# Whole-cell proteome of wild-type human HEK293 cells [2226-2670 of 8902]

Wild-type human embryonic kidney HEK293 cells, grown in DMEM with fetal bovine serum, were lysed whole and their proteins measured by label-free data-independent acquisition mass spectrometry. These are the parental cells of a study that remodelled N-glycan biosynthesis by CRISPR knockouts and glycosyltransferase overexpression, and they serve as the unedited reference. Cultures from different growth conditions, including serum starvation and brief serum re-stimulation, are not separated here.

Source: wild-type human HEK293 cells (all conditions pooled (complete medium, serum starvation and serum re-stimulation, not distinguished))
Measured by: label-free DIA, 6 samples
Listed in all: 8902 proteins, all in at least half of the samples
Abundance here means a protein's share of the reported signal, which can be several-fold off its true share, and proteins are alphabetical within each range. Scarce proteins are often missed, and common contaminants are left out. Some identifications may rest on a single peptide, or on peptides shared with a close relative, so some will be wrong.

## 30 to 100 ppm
AARS1 (Alanine--tRNA ligase, cytoplasmic) [P49588]; ABHD17A (Alpha/beta hydrolase domain-containing protein 17A) [Q96GS6]; ABRACL (Costars family protein ABRACL) [Q9P1F3]; ACADVL (Very long-chain specific acyl-CoA dehydrogenase, mitochondrial) [P49748]; ACBD3 (Golgi resident protein GCP60) [Q9H3P7]; ACSL1 (Long-chain-fatty-acid--CoA ligase 1) [P33121]; ACTR6 (Actin-related protein 6) [Q9GZN1]; ADAM10 (Disintegrin and metalloproteinase domain-containing protein 10) [O14672]; ADAM17 (Disintegrin and metalloproteinase domain-containing protein 17) [P78536]; ADD3 (Gamma-adducin) [Q9UEY8]; ADGRL2 (Adhesion G protein-coupled receptor L2) [O95490]; ADPRS (ADP-ribosylhydrolase ARH3) [Q9NX46]; AFF4 (AF4/FMR2 family member 4) [Q9UHB7]; AGRN (Agrin) [O00468]; AK6 (Adenylate kinase isoenzyme 6) [Q9Y3D8]; AKAP12 (A-kinase anchor protein 12) [Q02952]; AKR1A1 (Aldo-keto reductase family 1 member A1) [P14550]; AKR7A2 (Aflatoxin B1 aldehyde reductase member 2) [O43488]; ALDH1B1 (Aldehyde dehydrogenase X, mitochondrial) [P30837]; ALG8 (Dolichyl pyrophosphate Glc1Man9GlcNAc2 alpha-1,3-glucosyltransferase) [Q9BVK2]; AMOTL1 (Angiomotin-like protein 1) [Q8IY63]; AMPD2 (AMP deaminase 2) [Q01433]; ANK3 (Ankyrin-3) [Q12955]; ANXA7 (Annexin A7) [P20073]; AP2A2 (AP-2 complex subunit alpha-2) [O94973]; AP3D1 (AP-3 complex subunit delta-1) [O14617].
APOBEC3B (DNA dC->dU-editing enzyme APOBEC-3B) [Q9UH17]; APOO (MICOS complex subunit MIC26) [Q9BUR5]; ARG2 (Arginase-2, mitochondrial) [P78540]; ARHGAP17 (Rho GTPase-activating protein 17) [Q68EM7]; ARHGEF7 (Rho guanine nucleotide exchange factor 7) [Q14155]; ARL14EP (ARL14 effector protein) [Q8N8R7]; ARL3 (ADP-ribosylation factor-like protein 3) [P36405]; ARMCX3 (Armadillo repeat-containing X-linked protein 3) [Q9UH62]; ARMT1 (Damage-control phosphatase ARMT1) [Q9H993]; ARPC5L (Actin-related protein 2/3 complex subunit 5-like protein) [Q9BPX5]; ARPP19 (cAMP-regulated phosphoprotein 19) [P56211]; ASCC2 (Activating signal cointegrator 1 complex subunit 2) [Q9H1I8]; ASH2L (Set1/Ash2 histone methyltransferase complex subunit ASH2) [Q9UBL3]; ATOX1 (Copper transport protein ATOX1) [O00244]; ATP2B4 (Plasma membrane calcium-transporting ATPase 4) [P23634]; ATP5PF (ATP synthase peripheral stalk subunit F6, mitochondrial) [P18859]; ATP7A (Copper-transporting ATPase 1) [Q04656]; B3GNT2 (N-acetyllactosaminide beta-1,3-N-acetylglucosaminyltransferase 2) [Q9NY97]; BAIAP2L1 (BAR/IMD domain-containing adapter protein 2-like 1) [Q9UHR4]; BAP1 (Ubiquitin carboxyl-terminal hydrolase BAP1) [Q92560]; BAZ1B (Tyrosine-protein kinase BAZ1B) [Q9UIG0]; BAZ2B (Bromodomain adjacent to zinc finger domain protein 2B) [Q9UIF8]; BCAS3 (BCAS3 microtubule associated cell migration factor) [Q9H6U6]; BCAT2 (Branched-chain-amino-acid aminotransferase, mitochondrial) [O15382]; BCKDHB (2-oxoisovalerate dehydrogenase subunit beta, mitochondrial) [P21953]; BCL7A (B-cell CLL/lymphoma 7 protein family member A) [Q4VC05].
BCL7C (B-cell CLL/lymphoma 7 protein family member C) [Q8WUZ0]; BLOC1S2 (Biogenesis of lysosome-related organelles complex 1 subunit 2) [Q6QNY1]; BLVRB (Flavin reductase (NADPH)) [P30043]; BNIP1 (Vesicle transport protein SEC20) [Q12981]; BOLA1 (BolA-like protein 1) [Q9Y3E2]; BRD3 (Bromodomain-containing protein 3) [Q15059]; BTAF1 (TATA-binding protein-associated factor 172) [O14981]; BTF3L4 (Transcription factor BTF3 homolog 4) [Q96K17]; C11orf98 (Uncharacterized protein C11orf98) [E9PRG8]; C3orf20 (Uncharacterized protein C3orf20) [Q8ND61]; CA2 (Carbonic anhydrase 2) [P00918]; CAB39 (Calcium-binding protein 39) [Q9Y376]; CALD1 (Caldesmon) [Q05682]; CAPZA2 (F-actin-capping protein subunit alpha-2) [P47755]; CARHSP1 (Calcium-regulated heat-stable protein 1) [Q9Y2V2]; CAST (Calpastatin) [P20810]; CCDC97 (Coiled-coil domain-containing protein 97) [Q96F63]; CCNK (Cyclin-K) [O75909]; CCZ1B/CCZ1 (Vacuolar fusion protein CCZ1 homolog B) [P86790]; CD151 (CD151 antigen) [P48509]; CD276 (CD276 antigen) [Q5ZPR3]; CD59 (CD59 glycoprotein) [P13987]; CD99 (CD99 antigen) [P14209]; CDC27 (Cell division cycle protein 27 homolog) [P30260]; CDK13 (Cyclin-dependent kinase 13) [Q14004]; CDK5 (Cyclin-dependent kinase 5) [Q00535].
CDK9 (Cyclin-dependent kinase 9) [P50750]; CENPF (Centromere protein F) [P49454]; CHID1 (Chitinase domain-containing protein 1) [Q9BWS9]; CHMP4B (Charged multivesicular body protein 4b) [Q9H444]; CHTOP (Chromatin target of PRMT1 protein) [Q9Y3Y2]; CIAO1 (Probable cytosolic iron-sulfur protein assembly protein CIAO1) [O76071]; CLASP1 (CLIP-associating protein 1) [Q7Z460]; CLDN12 (Claudin-12) [P56749]; CMC1 (COX assembly mitochondrial protein homolog) [Q7Z7K0]; CNPY3 (Protein canopy homolog 3) [Q9BT09]; COA3 (Cytochrome c oxidase assembly factor 3 homolog, mitochondrial) [Q9Y2R0]; COPS3 (COP9 signalosome complex subunit 3) [Q9UNS2]; COPS4 (COP9 signalosome complex subunit 4) [Q9BT78]; COPS7A (COP9 signalosome complex subunit 7a) [Q9UBW8]; CPS1 (Carbamoyl-phosphate synthase [ammonia], mitochondrial) [P31327]; CREB1 (Cyclic AMP-responsive element-binding protein 1) [P16220]; CSNK2A2 (Casein kinase II subunit alpha') [P19784]; CTBS (Di-N-acetylchitobiase) [Q01459]; CTRB1/CTRB2 (Chymotrypsinogen B) [P17538]; CUL4B (Cullin-4B) [Q13620]; CUSTOS (Protein CUSTOS) [Q96C57]; CYB5R1 (NADH-cytochrome b5 reductase 1) [Q9UHQ9]; CYP51A1 (Lanosterol 14-alpha demethylase) [Q16850]; DACH1 (Dachshund homolog 1) [Q9UI36]; DAD1 (Dolichyl-diphosphooligosaccharide--protein glycosyltransferase subunit DAD1) [P61803]; DCP1B (mRNA-decapping enzyme 1B) [Q8IZD4].
DDX10 (Probable ATP-dependent RNA helicase DDX10) [Q13206]; DDX19A (ATP-dependent RNA helicase DDX19A) [Q9NUU7]; DDX49 (Probable ATP-dependent RNA helicase DDX49) [Q9Y6V7]; DDX52 (Probable ATP-dependent RNA helicase DDX52) [Q9Y2R4]; DDX55 (ATP-dependent RNA helicase DDX55) [Q8NHQ9]; DHCR7 (7-dehydrocholesterol reductase) [Q9UBM7]; DHRS7 (Dehydrogenase/reductase SDR family member 7) [Q9Y394]; DHRS7B (Dehydrogenase/reductase SDR family member 7B) [Q6IAN0]; DHX33 (ATP-dependent RNA helicase DHX33) [Q9H6R0]; DHX38 (Pre-mRNA-splicing factor ATP-dependent RNA helicase PRP16) [Q92620]; DIAPH1 (Protein diaphanous homolog 1) [O60610]; DIAPH2 (Protein diaphanous homolog 2) [O60879]; DNAJA4 (DnaJ homolog subfamily A member 4) [Q8WW22]; DNAJC13 (DnaJ homolog subfamily C member 13) [O75165]; DNMT3B (DNA (cytosine-5)-methyltransferase 3B) [Q9UBC3]; DOCK4 (Dedicator of cytokinesis protein 4) [Q8N1I0]; DPYS (Dihydropyrimidinase) [Q14117]; DSC2 (Desmocollin-2) [Q02487]; DTNA (Dystrobrevin alpha) [Q9Y4J8]; DYNC1LI2 (Cytoplasmic dynein 1 light intermediate chain 2) [O43237]; ECE1 (Endothelin-converting enzyme 1) [P42892]; ECI1 (Enoyl-CoA delta isomerase 1, mitochondrial) [P42126]; EFHD2 (EF-hand domain-containing protein D2) [Q96C19]; EHMT1 (Histone-lysine N-methyltransferase EHMT1) [Q9H9B1]; EIF2B2 (Translation initiation factor eIF2B subunit beta) [P49770]; EIF2B5 (Translation initiation factor eIF2B subunit epsilon) [Q13144].
EIF2D (Eukaryotic translation initiation factor 2D) [P41214]; EIF4A2 (Eukaryotic initiation factor 4A-II) [Q14240]; ELOA (Elongin-A) [Q14241]; ELOC (Elongin-C) [Q15369]; ENPP7 (Ectonucleotide pyrophosphatase/phosphodiesterase family member 7) [Q6UWV6]; EPB41L1 (Band 4.1-like protein 1) [Q9H4G0]; EPPK1 (Epiplakin) [P58107]; ERBIN (Erbin) [Q96RT1]; ERCC3 (General transcription and DNA repair factor IIH helicase/translocase subunit XPB) [P19447]; ERI1 (3'-5' exoribonuclease 1) [Q8IV48]; EXOC4 (Exocyst complex component 4) [Q96A65]; F2R (Proteinase-activated receptor 1) [P25116]; FAM171A2 (Protein FAM171A2) [A8MVW0]; FAM98A (Protein FAM98A) [Q8NCA5]; FAM98B (Protein FAM98B) [Q52LJ0]; FANCI (Fanconi anemia group I protein) [Q9NVI1]; FAT1 (Protocadherin Fat 1) [Q14517]; FBN1 (Fibrillin-1) [P35555]; FBXL12 (F-box/LRR-repeat protein 12) [Q9NXK8]; FCF1 (rRNA-processing protein FCF1 homolog) [Q9Y324]; FGFR1OP2 (FGFR1 oncogene partner 2) [Q9NVK5]; FHL1 (Four and a half LIM domains protein 1) [Q13642]; FIS1 (Mitochondrial fission 1 protein) [Q9Y3D6]; FLII (Protein flightless-1 homolog) [Q13045]; FLOT2 (Flotillin-2) [Q14254]; FNBP4 (Formin-binding protein 4) [Q8N3X1].
FNTA (Protein farnesyltransferase/geranylgeranyltransferase type-1 subunit alpha) [P49354]; FTO (Alpha-ketoglutarate-dependent dioxygenase FTO) [Q9C0B1]; FUCA2 (Plasma alpha-L-fucosidase) [Q9BTY2]; GALNT1 (Polypeptide N-acetylgalactosaminyltransferase 1) [Q10472]; GATAD2B (Transcriptional repressor p66-beta) [Q8WXI9]; GCSH (Glycine cleavage system H protein, mitochondrial) [P23434]; GDI1 (Rab GDP dissociation inhibitor alpha) [P31150]; GEMIN5 (Gem-associated protein 5) [Q8TEQ6]; GGH (Gamma-glutamyl hydrolase) [Q92820]; GINM1 (Glycoprotein integral membrane protein 1) [Q9NU53]; GINS3 (DNA replication complex GINS protein PSF3) [Q9BRX5]; GIPC1 (PDZ domain-containing protein GIPC1) [O14908]; GLE1 (mRNA export factor GLE1) [Q53GS7]; GLUL (Glutamine synthetase) [P15104]; GM2A (Ganglioside GM2 activator) [P17900]; GOLPH3 (Golgi phosphoprotein 3) [Q9H4A6]; GORASP2 (Golgi reassembly-stacking protein 2) [Q9H8Y8]; GPKOW (G-patch domain and KOW motifs-containing protein) [Q92917]; GRAMD1C (Protein Aster-C) [Q8IYS0]; GSTK1 (Glutathione S-transferase kappa 1) [Q9Y2Q3]; GSTM2 (Glutathione S-transferase Mu 2) [P28161]; GTF2B (Transcription initiation factor IIB) [Q00403]; H3-7 (Histone H3-7) [Q5TEC6]; HAX1 (HCLS1-associated protein X-1) [O00165]; HBS1L (HBS1-like protein) [Q9Y450]; HCCS (Holocytochrome c-type synthase) [P53701].
HDAC2 (Histone deacetylase 2) [Q92769]; HDHD5 (Haloacid dehalogenase-like hydrolase domain-containing 5) [Q9BXW7]; HEXA (Beta-hexosaminidase subunit alpha) [P06865]; HGH1 (Protein HGH1 homolog) [Q9BTY7]; HIGD1A (HIG1 domain family member 1A, mitochondrial) [Q9Y241]; HMGN5 (High mobility group nucleosome-binding domain-containing protein 5) [P82970]; HSPBP1 (Hsp70-binding protein 1) [Q9NZL4]; HTATIP2 (Protein HTATIP2) [Q9BUP3]; HUWE1 (E3 ubiquitin-protein ligase HUWE1) [Q7Z6Z7]; ILK (Scaffold protein ILK) [Q13418]; ILKAP (Integrin-linked kinase-associated serine/threonine phosphatase 2C) [Q9H0C8]; INTS1 (Integrator complex subunit 1) [Q8N201]; INTS2 (Integrator complex subunit 2) [Q9H0H0]; INTS3 (Integrator complex subunit 3) [Q68E01]; IPO9 (Importin-9) [Q96P70]; IST1 (IST1 homolog) [P53990]; ISYNA1 (Inositol-3-phosphate synthase 1) [Q9NPH2]; ITGA5 (Integrin alpha-5) [P08648]; JAK1 (Tyrosine-protein kinase JAK1) [P23458]; JPT2 (Jupiter microtubule associated homolog 2) [Q9H910]; KCT2 (Keratinocyte-associated transmembrane protein 2) [Q8NC54]; KEAP1 (Kelch-like ECH-associated protein 1) [Q14145]; KIF15 (Kinesin-like protein KIF15) [Q9NS87]; KIF1B (Kinesin-like protein KIF1B) [O60333]; KTN1 (Kinectin) [Q86UP2]; LAMTOR5 (Ragulator complex protein LAMTOR5) [O43504].
LARP4 (La-related protein 4) [Q71RC2]; LASP1 (LIM and SH3 domain protein 1) [Q14847]; LENG9 (Leukocyte receptor cluster member 9) [Q96B70]; LEO1 (RNA polymerase-associated protein LEO1) [Q8WVC0]; LMAN1 (Protein ERGIC-53) [P49257]; LSM12 (Protein LSM12) [Q3MHD2]; LSM5 (U6 snRNA-associated Sm-like protein LSm5) [Q9Y4Y9]; LUC7L (Putative RNA-binding protein Luc7-like 1) [Q9NQ29]; LYPLA2 (Acyl-protein thioesterase 2) [O95372]; MAN1A1 (Mannosyl-oligosaccharide 1,2-alpha-mannosidase IA) [P33908]; MAN1B1 (Endoplasmic reticulum mannosyl-oligosaccharide 1,2-alpha-mannosidase) [Q9UKM7]; MAN2B1 (Lysosomal alpha-mannosidase) [O00754]; MAP2K2 (Dual specificity mitogen-activated protein kinase kinase 2) [P36507]; MAPK14 (Mitogen-activated protein kinase 14) [Q16539]; MAPK8 (Mitogen-activated protein kinase 8) [P45983]; MCFD2 (Multiple coagulation factor deficiency protein 2) [Q8NI22]; MED1 (Mediator of RNA polymerase II transcription subunit 1) [Q15648]; METAP1 (Methionine aminopeptidase 1) [P53582]; METAP2 (Methionine aminopeptidase 2) [P50579]; MGST1 (Microsomal glutathione S-transferase 1) [P10620]; MICU1 (Calcium uptake protein 1, mitochondrial) [Q9BPX6]; MIEN1 (Migration and invasion enhancer 1) [Q9BRT3]; MKLN1 (Muskelin) [Q9UL63]; MMP15 (Matrix metalloproteinase-15) [P51511]; MOB1B/MOB1A (MOB kinase activator 1B) [Q7L9L4]; MRPL1 (Large ribosomal subunit protein uL1m) [Q9BYD6].
MRPL28 (Large ribosomal subunit protein bL28m) [Q13084]; MRPL3 (Large ribosomal subunit protein uL3m) [P09001]; MRPS26 (Small ribosomal subunit protein mS26) [Q9BYN8]; MTOR (Serine/threonine-protein kinase mTOR) [P42345]; MVK (Mevalonate kinase) [Q03426]; MYG1 (MYG1 exonuclease) [Q9HB07]; MZT1 (Mitotic-spindle organizing protein 1) [Q08AG7]; NAA10 (N-alpha-acetyltransferase 10) [P41227]; NCAPG (Condensin complex subunit 3) [Q9BPX3]; NCDN (Neurochondrin) [Q9UBB6]; NCK1 (SH2/SH3 adapter protein NCK1) [P16333]; NCLN (BOS complex subunit NCLN) [Q969V3]; NDRG2 (Protein NDRG2) [Q9UN36]; NDRG3 (Protein NDRG3) [Q9UGV2]; NDUFA6 (NADH dehydrogenase [ubiquinone] 1 alpha subcomplex subunit 6) [P56556]; NDUFB2 (NADH dehydrogenase [ubiquinone] 1 beta subcomplex subunit 2, mitochondrial) [O95178]; NDUFB3 (NADH dehydrogenase [ubiquinone] 1 beta subcomplex subunit 3) [O43676]; NDUFS5 (NADH dehydrogenase [ubiquinone] iron-sulfur protein 5) [O43920]; NECAP1 (Adaptin ear-binding coat-associated protein 1) [Q8NC96]; NEO1 (Neogenin) [Q92859]; NGDN (Neuroguidin) [Q8NEJ9]; NHLRC2 (NHL repeat-containing protein 2) [Q8NBF2]; NLE1 (Notchless protein homolog 1) [Q9NVX2]; NOM1 (Nucleolar MIF4G domain-containing protein 1) [Q5C9Z4]; NOP14 (Nucleolar protein 14) [P78316]; NOVA1 (RNA-binding protein Nova-1) [P51513].
NSD3 (Histone-lysine N-methyltransferase NSD3) [Q9BZ95]; NUCB1 (Nucleobindin-1) [Q02818]; NUDCD2 (NudC domain-containing protein 2) [Q8WVJ2]; NUP42 (Nucleoporin NUP42) [O15504]; OGA (Protein O-GlcNAcase) [O60502]; OS9 (Protein OS-9) [Q13438]; OSBPL8 (Oxysterol-binding protein-related protein 8) [Q9BZF1]; P4HA1 (Prolyl 4-hydroxylase subunit alpha-1) [P13674]; P4HA2 (Prolyl 4-hydroxylase subunit alpha-2) [O15460]; PAK1IP1 (p21-activated protein kinase-interacting protein 1) [Q9NWT1]; PARN (Poly(A)-specific ribonuclease PARN) [O95453]; PAXBP1 (PAX3- and PAX7-binding protein 1) [Q9Y5B6]; PCNP (PEST proteolytic signal-containing nuclear protein) [Q8WW12]; PCYT1A (Choline-phosphate cytidylyltransferase A) [P49585]; PDCD4 (Programmed cell death protein 4) [Q53EL6]; PDXDC1 (Pyridoxal-dependent decarboxylase domain-containing protein 1) [Q6P996]; PELO (Protein pelota homolog) [Q9BRX2]; PFDN5 (Prefoldin subunit 5) [Q99471]; PFKL (ATP-dependent 6-phosphofructokinase, liver type) [P17858]; PGM2 (Phosphopentomutase) [Q96G03]; PHPT1 (14 kDa phosphohistidine phosphatase) [Q9NRX4]; PI4K2A (Phosphatidylinositol 4-kinase type 2-alpha) [Q9BTU6]; PIP4K2A (Phosphatidylinositol 5-phosphate 4-kinase type-2 alpha) [P48426]; PIP5K1A (Phosphatidylinositol 4-phosphate 5-kinase type-1 alpha) [Q99755]; PKN1 (Serine/threonine-protein kinase N1) [Q16512]; PKP3 (Plakophilin-3) [Q9Y446].
PLSCR1 (Phospholipid scramblase 1) [O15162]; PMVK (Phosphomevalonate kinase) [Q15126]; PODXL (Podocalyxin) [O00592]; POGLUT1 (Protein O-glucosyltransferase 1) [Q8NBL1]; POLR2J3 (DNA-directed RNA polymerase II subunit RPB11-b2) [Q9H1A7]; POLRMT (DNA-directed RNA polymerase, mitochondrial) [O00411]; PPA2 (Inorganic pyrophosphatase 2, mitochondrial) [Q9H2U2]; PPIL3 (Peptidyl-prolyl cis-trans isomerase-like 3) [Q9H2H8]; PPM1B (Protein phosphatase 1B) [O75688]; PPP2CA (Serine/threonine-protein phosphatase 2A catalytic subunit alpha isoform) [P67775]; PPP2R1B (Serine/threonine-protein phosphatase 2A 65 kDa regulatory subunit A beta isoform) [P30154]; PPP2R5E (Serine/threonine-protein phosphatase 2A 56 kDa regulatory subunit epsilon isoform) [Q16537]; PPP3CB (Serine/threonine-protein phosphatase 2B catalytic subunit beta isoform) [P16298]; PPP6R3 (Serine/threonine-protein phosphatase 6 regulatory subunit 3) [Q5H9R7]; PRMT3 (Protein arginine N-methyltransferase 3) [O60678]; PSMB3 (Proteasome subunit beta type-3) [P49720]; PSMD9 (26S proteasome non-ATPase regulatory subunit 9) [O00233]; PTBP3 (Polypyrimidine tract-binding protein 3) [O95758]; PYGB (Glycogen phosphorylase, brain form) [P11216]; PYGL (Glycogen phosphorylase, liver form) [P06737]; QSOX1 (Sulfhydryl oxidase 1) [O00391]; RAB12 (Ras-related protein Rab-12) [Q6IQ22]; RAB13 (Ras-related protein Rab-13) [P51153]; RAB3GAP2 (Rab3 GTPase-activating protein non-catalytic subunit) [Q9H2M9]; RABIF (Guanine nucleotide exchange factor MSS4) [P47224]; RALBP1 (RalA-binding protein 1) [Q15311].
RAP2A (Ras-related protein Rap-2a) [P10114]; RBM28 (RNA-binding protein 28) [Q9NW13]; RBM45 (RNA-binding protein 45) [Q8IUH3]; RCOR3 (REST corepressor 3) [Q9P2K3]; REPS1 (RalBP1-associated Eps domain-containing protein 1) [Q96D71]; RFC1 (Replication factor C subunit 1) [P35251]; RHOT2 (Mitochondrial Rho GTPase 2) [Q8IXI1]; RING1 (E3 ubiquitin-protein ligase RING1) [Q06587]; RMDN1 (Regulator of microtubule dynamics protein 1) [Q96DB5]; RNASET2 (Ribonuclease T2) [O00584]; RNMT (mRNA cap guanine-N(7) methyltransferase) [O43148]; ROCK2 (Rho-associated protein kinase 2) [O75116]; RPE (Ribulose-phosphate 3-epimerase) [Q96AT9]; RPRD2 (Regulation of nuclear pre-mRNA domain-containing protein 2) [Q5VT52]; RPS15 (Small ribosomal subunit protein uS19) [P62841]; RRP8 (Ribosomal RNA-processing protein 8) [O43159]; RSL24D1 (Probable ribosome biogenesis protein RLP24) [Q9UHA3]; S1PR3 (Sphingosine 1-phosphate receptor 3) [Q99500]; SAAL1 (Protein SAAL1) [Q96ER3]; SCO1 (Protein SCO1 homolog, mitochondrial) [O75880]; SCRN1 (Secernin-1) [Q12765]; SDF4 (45 kDa calcium-binding protein) [Q9BRK5]; SEC16A (Protein transport protein Sec16A) [O15027]; SEC23A (Protein transport protein Sec23A) [Q15436]; SEC24A (Protein transport protein Sec24A) [O95486]; SEC61G (Protein transport protein Sec61 subunit gamma) [P60059].
SEC62 (Translocation protein SEC62) [Q99442]; SEC63 (Translocation protein SEC63 homolog) [Q9UGP8]; SEMA5B (Semaphorin-5B) [Q9P283]; SEPHS1 (Selenide, water dikinase 1) [P49903]; SERPINB6 (Serpin B6) [P35237]; SETD2 (Histone-lysine N-methyltransferase SETD2) [Q9BYW2]; SGF29 (SAGA-associated factor 29) [Q96ES7]; SH3GL1 (Endophilin-A2) [Q99961]; SH3GLB1 (Endophilin-B1) [Q9Y371]; SLC25A1 (Tricarboxylate transport protein, mitochondrial) [P53007]; SLC2A3 (Solute carrier family 2, facilitated glucose transporter member 3) [P11169]; SLC39A10 (Zinc transporter ZIP10) [Q9ULF5]; SLC5A6 (Sodium-dependent multivitamin transporter) [Q9Y289]; SLC7A1 (High affinity cationic amino acid transporter 1) [P30825]; SLC7A5 (Large neutral amino acids transporter small subunit 1) [Q01650]; SNX12 (Sorting nexin-12) [Q9UMY4]; SNX5 (Sorting nexin-5) [Q9Y5X3]; SNX9 (Sorting nexin-9) [Q9Y5X1]; SPART (Spartin) [Q8N0X7]; SPMIP4 (Sperm-associated microtubule inner protein 4) [Q8N865]; SPOUT1 (28S rRNA (uridine-N(3))-methyltransferase) [Q5T280]; SPTLC2 (Serine palmitoyltransferase 2) [O15270]; SRFBP1 (Serum response factor-binding protein 1) [Q8NEF9]; SRPK1 (SRSF protein kinase 1) [Q96SB4]; SSU72 (RNA polymerase II subunit A C-terminal domain phosphatase SSU72) [Q9NP77]; STAM2 (Signal transducing adapter molecule 2) [O75886].
STAMBP (STAM-binding protein) [O95630]; STK26 (Serine/threonine-protein kinase 26) [Q9P289]; STRN (Striatin) [O43815]; SUGT1 (Protein SGT1 homolog) [Q9Y2Z0]; SURF4 (Surfeit locus protein 4) [O15260]; SYNGR2 (Synaptogyrin-2) [O43760]; SYPL1 (Synaptophysin-like protein 1) [Q16563]; TACC1 (Transforming acidic coiled-coil-containing protein 1) [O75410]; TBC1D10A (TBC1 domain family member 10A) [Q9BXI6]; TELO2 (Telomere length regulation protein TEL2 homolog) [Q9Y4R8]; TERF2IP (Telomeric repeat-binding factor 2-interacting protein 1) [Q9NYB0]; TFCP2 (Alpha-globin transcription factor CP2) [Q12800]; THEM6 (Protein THEM6) [Q8WUY1]; THOC7 (THO complex subunit 7) [Q6I9Y2]; TJP1 (Tight junction protein 1) [Q07157]; TLE1 (Transducin-like enhancer protein 1) [Q04724]; TMBIM6 (Bax inhibitor 1) [P55061]; TMCO1 (Calcium load-activated calcium channel) [Q9UM00]; TMEM167A (Protein kish-A) [Q8TBQ9]; TMEM258 (Dolichyl-diphosphooligosaccharide--protein glycosyltransferase subunit TMEM258) [P61165]; TMSB15A/TMSB15B/TMSB15C (Thymosin beta-15A) [P0CG34]; TMSB4X (Thymosin beta-4) [P62328]; TMX3 (Protein disulfide-isomerase TMX3) [Q96JJ7]; TNKS1BP1 (182 kDa tankyrase-1-binding protein) [Q9C0C2]; TOE1 (Target of EGR1 protein 1) [Q96GM8]; TOMM34 (Mitochondrial import receptor subunit TOM34) [Q15785].
TOR1AIP2 (Torsin-1A-interacting protein 2) [Q8NFQ8]; TPD52 (Tumor protein D52) [P55327]; TRMT112 (Multifunctional methyltransferase subunit TRM112-like protein) [Q9UI30]; TRRAP (Transformation/transcription domain-associated protein) [Q9Y4A5]; TUBA4A (Tubulin alpha-4A chain) [P68366]; TUBB4A (Tubulin beta-4A chain) [P04350]; TWF1 (Twinfilin-1) [Q12792]; TXLNA (Alpha-taxilin) [P40222]; TXNL4A (Thioredoxin-like protein 4A) [P83876]; UBASH3B (Ubiquitin-associated and SH3 domain-containing protein B) [Q8TF42]; UBE2K (Ubiquitin-conjugating enzyme E2 K) [P61086]; UBE2O ((E3-independent) E2 ubiquitin-conjugating enzyme) [Q9C0C9]; UBL5 (Ubiquitin-like protein 5) [Q9BZL1]; UBR5 (E3 ubiquitin-protein ligase UBR5) [O95071]; UCHL5 (Ubiquitin carboxyl-terminal hydrolase isozyme L5) [Q9Y5K5]; UCK2 (Uridine-cytidine kinase 2) [Q9BZX2]; UQCC2 (Ubiquinol-cytochrome c reductase complex assembly factor 2) [Q9BRT2]; UQCR10 (Cytochrome b-c1 complex subunit 9) [Q9UDW1]; URB2 (Unhealthy ribosome biogenesis protein 2 homolog) [Q14146]; USF1 (Upstream stimulatory factor 1) [P22415]; USP15 (Ubiquitin carboxyl-terminal hydrolase 15) [Q9Y4E8]; USP45 (Ubiquitin carboxyl-terminal hydrolase 45) [Q70EL2]; UTP11 (Probable U3 small nucleolar RNA-associated protein 11) [Q9Y3A2]; UTP20 (Small subunit processome component 20 homolog) [O75691]; VARS1 (Valine--tRNA ligase) [P26640]; VASP (Vasodilator-stimulated phosphoprotein) [P50552].
VPS13A (Intermembrane lipid transfer protein VPS13A) [Q96RL7]; VPS33A (Vacuolar protein sorting-associated protein 33A) [Q96AX1]; VPS4A (Vacuolar protein sorting-associated protein 4A) [Q9UN37]; VPS72 (Vacuolar protein sorting-associated protein 72 homolog) [Q15906]; WARS1 (Tryptophan--tRNA ligase, cytoplasmic) [P23381]; WDHD1 (WD repeat and HMG-box DNA-binding protein 1) [O75717]; WDR26 (WD repeat-containing protein 26) [Q9H7D7]; WNK1 (Serine/threonine-protein kinase WNK1) [Q9H4A3]; YARS2 (Tyrosine--tRNA ligase, mitochondrial) [Q9Y2Z4]; YBX3 (Y-box-binding protein 3) [P16989]; YKT6 (Synaptobrevin homolog YKT6) [O15498]; YME1L1 (ATP-dependent zinc metalloprotease YME1L1) [Q96TA2]; YRDC (Threonylcarbamoyl-AMP synthase) [Q86U90]; YTHDC2 (3'-5' RNA helicase YTHDC2) [Q9H6S0]; YTHDF1 (YTH domain-containing family protein 1) [Q9BYJ9]; YTHDF3 (YTH domain-containing family protein 3) [Q7Z739]; ZBTB33 (Transcriptional regulator Kaiso) [Q86T24]; ZCCHC17 (Zinc finger CCHC domain-containing protein 17) [Q9NP64]; ZCCHC4 (rRNA N(6)-adenosine-methyltransferase ZCCHC4) [Q9H5U6]; ZDHHC20 (Palmitoyltransferase ZDHHC20) [Q5W0Z9]; ZMAT3 (Zinc finger matrin-type protein 3) [Q9HA38]; ZMYM3 (Zinc finger MYM-type protein 3) [Q14202]; ZMYND11 (Zinc finger MYND domain-containing protein 11) [Q15326]; ZMYND8 (MYND-type zinc finger-containing chromatin reader ZMYND8) [Q9ULU4]; ZNF280C (Zinc finger protein 280C) [Q8ND82]; ZNF318 (Zinc finger protein 318) [Q5VUA4].
ZNF346 (Zinc finger protein 346) [Q9UL40]; ZNRD2 (Protein ZNRD2) [O60232]; ZRANB2 (Zinc finger Ran-binding domain-containing protein 2) [O95218].